## NCU04588, Uncharacterized protein, Neurospora crassa [Q1K652]

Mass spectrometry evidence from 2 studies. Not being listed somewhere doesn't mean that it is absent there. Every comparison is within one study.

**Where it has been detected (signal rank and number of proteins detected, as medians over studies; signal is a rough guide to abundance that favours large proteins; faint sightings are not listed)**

- conidia | #1600 of 3600 (1 study)
- cultured cells | #2000 of 3600 (1 study)
- mycelium | #2200 of 3600 (1 study)